== Actin-like protein 6B (ACTL6B) in Homo sapiens [O94805] ==

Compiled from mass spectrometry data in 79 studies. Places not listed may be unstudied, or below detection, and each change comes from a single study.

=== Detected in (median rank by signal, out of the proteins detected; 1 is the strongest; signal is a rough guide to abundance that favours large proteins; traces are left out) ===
- MAST109 cells	no. 1000 of 8700 (1 study)
- neurons	no. 860 of 5800 (1 study)
- lymphoma cell lines	no. 1100 of 9100 (1 study)
- iPSC-derived dopaminergic neurons	no. 1100 of 8800 (1 study)
- KCNR cells	no. 1200 of 8700 (1 study)
- Mast97 cells	no. 1300 of 8700 (1 study)
- midbrain organoids	no. 780 of 2500 (1 study)
- iPSC-derived macrophages	no. 1500 of 9100 (1 study)
- double-positive cells	no. 1200 of 5800 (1 study)
- Merkel cell carcinoma xenograft tumor (Homo sapiens with Mus musculus)	no. 1700 of 11000 (1 study)
- medulloblastoma tumor	no. 1500 of 8300 (1 study)
- iPSC-derived cortical neurons	no. 1300 of 5500 (2 studies, 1000 to 1700)
- iPSC-derived neurons	no. 1500 of 6900 (5 studies, 860 to 5600)
- induced neurons	no. 1700 of 5900 (5 studies, 1300 to 3100)
- dentate gyrus	no. 1600 of 4900 (1 study)
- leukemic stem/progenitor cells	no. 2000 of 7800 (1 study)
- MCF10A cells	no. 2100 of 8300 (2 studies, 1800 to 2400)
- medulloblastoma	no. 2000 of 7700 (2 studies, 1500 to 2600)
- pluripotent stem cell-derived neurons	no. 1500 of 4100 (1 study)
- cortical organoids	no. 1700 of 4900 (4 studies, 1600 to 2200)
- mobilized peripheral blood CD34+ cells	no. 2200 of 8300 (1 study)
- COR-L24 cells	no. 2600 of 8500 (1 study)
- prefrontal cortex	no. 2700 of 8500 (1 study)
- motor cortex	no. 1600 of 3000 (1 study)
- aortic smooth muscle cells	no. 2200 of 5300 (1 study)
- hippocampal graft (Homo sapiens with Mus musculus)	no. 2600 of 7600 (1 study)
- cerebellum	no. 1900 of 3700 (4 studies, 1000 to 2600)
- MKL-1 cells (Homo sapiens with Merkel cell polyomavirus)	no. 2000 of 3900 (1 study)
- NCI-H660 cells	no. 3200 of 9500 (1 study)
- SH-SY5Y cells	no. 2800 of 7500 (9 studies, middle half 1800 to 3900)
- ovarian carcinoma	no. 2200 of 4400 (1 study)
- hippocampus	no. 2300 of 4500 (2 studies, 1800 to 2800)
- Purkinje cells	no. 2000 of 3400 (1 study)
- frontal cortex	no. 2000 of 3300 (1 study)
- TT cells	no. 3200 of 8100 (1 study)
- IMR-32 cells	no. 2000 of 3200 (1 study)
- iPSC-derived neural cells	no. 3200 of 8300 (1 study)
- cerebral organoids	no. 3000 of 7200 (4 studies, 2600 to 4300)
- neural progenitor cells	no. 2700 of 5700 (1 study)
- telencephalic organoids	no. 2900 of 5900 (1 study)
- WaGa cells (Homo sapiens with Merkel cell polyomavirus)	no. 2500 of 4200 (1 study)
- PeTa cells	no. 2400 of 3700 (1 study)
- HepG2 cells	no. 3700 of 8900 (2 studies, 1800 to 5600)
- PANC-1 cells	no. 3600 of 7800 (1 study)
- iPSC-derived midbrain dopaminergic neurons	no. 3400 of 6800 (2 studies, 3300 to 3600)
- SK-N-BE(2) cells	no. 3100 of 5600 (1 study)
- cerebral cortex	no. 3200 of 5600 (1 study)
- SK-N-BE(2) cells (Homo sapiens with Human alphaherpesvirus 3)	no. 3400 of 5600 (1 study)
- D283 Med cells	no. 4500 of 9600 (1 study)
- white matter	no. 3900 of 6900 (1 study)
- iPSC-derived neuronal cells	no. 4100 of 7600 (1 study)
- temporal cortex	no. 3600 of 5300 (1 study)
- VCaP cells	no. 4200 of 7100 (1 study)
- NB1 cells	no. 4700 of 8300 (2 studies, 4500 to 5000)

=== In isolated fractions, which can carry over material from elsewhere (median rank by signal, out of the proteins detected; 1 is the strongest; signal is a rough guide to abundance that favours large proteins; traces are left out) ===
- brain white matter, myelin	no. 1400 of 4600 (1 study)

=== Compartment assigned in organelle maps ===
- nucleus	iNeurons

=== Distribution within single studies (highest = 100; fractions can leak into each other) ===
- COR-L24 cells 100, TT cells 68

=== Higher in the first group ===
- human cerebral organoids derived from stem cells; day 43 vs day 0 of differentiation: 2.3× (n=4)
- human cerebral organoids derived from stem cells; day 70 vs day 0 of differentiation: 4.6× (n=4)
- human cerebral organoids derived from stem cells; day 120 vs day 0 of differentiation: 4.1× (n=4)
- 10-week cortical organoids differentiated from human induced pluripotent stem cells vs human induced pluripotent stem cells (UCLiOO017-A-1 line); cortical organoids (IDMA medium) vs undifferentiated iPSCs: quantified only in IDMA organoid (n=3)
- 10-week cortical organoids differentiated from human induced pluripotent stem cells vs human induced pluripotent stem cells (UCLiOO017-A-1 line); cortical organoids (BrainPhys medium) vs undifferentiated iPSCs: quantified only in BrainPhys organoid (n=3)
- human neural stem cells differentiated in culture for 14 days vs human neural stem cells in culture; 14 days of differentiation (PBS) vs undifferentiated: quantified only in PBS (n=3)
- human hiPSC-derived Ngn2-induced neurons vs human hiPSCs; Ngn2-induced neurons (18 days) vs hiPSCs: 26× (n=2)
- H9 human embryonic stem cells differentiating into induced neurons by NGN2 induction; day 2 vs day 0 of neuronal differentiation: 2.1× (n=2)
- H9 human embryonic stem cells differentiating into induced neurons by NGN2 induction; day 4 vs day 0 of neuronal differentiation: 10× (n=2)
- H9 human embryonic stem cells differentiating into induced neurons by NGN2 induction; day 6 vs day 0 of neuronal differentiation: 52× (n=2)
- H9 human embryonic stem cells differentiating into induced neurons by NGN2 induction; day 8 vs day 0 of neuronal differentiation: 110× (n=2); this study has 2 more such comparisons
- human iPSC-derived NGN2-induced glial-free excitatory neurons (igNeurons) differentiated from iPSCs; 9 days of differentiation vs undifferentiated iPSCs: quantified only in Day 9 (n=3)
- human iPSC-derived NGN2-induced glial-free excitatory neurons (igNeurons) differentiated from iPSCs; day 40 neurons vs undifferentiated iPSCs: quantified only in Day 40 (n=3)
- human NGN3-inducible iPSC-derived neurons (NGN3m line) differentiated in culture; day 5 vs day 0 of doxycycline-induced NGN3 differentiation: quantified only in Day 5 (n=3)
- human NGN3-inducible iPSC-derived neurons (NGN3m line) differentiated in culture; day 5 vs day 3 of doxycycline-induced NGN3 differentiation: quantified only in Day 5 (n=3)
- human LUHMES cells differentiated towards neurons in culture; day 15 of differentiation vs day 0, wild type: quantified only in WT day 15 (n=3)
- human iPSC-derived patterned motor neurons; differentiation time point 10 vs time point 1: 9.2× (n=2)
- human SH-SY5Y neuroblastoma cells; differentiated vs undifferentiated, wild type: quantified only in Diff WT (n=3)

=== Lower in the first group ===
- human induced pluripotent stem cells differentiated into keratinocytes in culture; day 17 of differentiation vs day 0: 1.7× (n=5)

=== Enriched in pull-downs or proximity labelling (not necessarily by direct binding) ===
- co-immunoprecipitations from nuclear fractions of human NCI-H660 cells; anti-BAF155 pull-down vs rabbit IgG control: quantified only in BAF155 H660 (n=3)

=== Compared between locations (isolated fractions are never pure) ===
- Homo sapiens; hSYN1::dTomato+ neurons vs SOX2::EGFP+ progenitors at day 40: 3.7× higher (n=3)
- Homo sapiens; hSYN1::dTomato+ neurons vs SOX2::EGFP+ progenitors at day 60: 2.4× higher (n=3)
- Homo sapiens; hSYN1::dTomato+ neurons vs SOX2::EGFP+ progenitors at day 90: 2.1× higher (n=3)
- Homo sapiens; hSYN1::dTomato+ neurons vs SOX2::EGFP+ progenitors at day 120: 2.1× higher (n=3)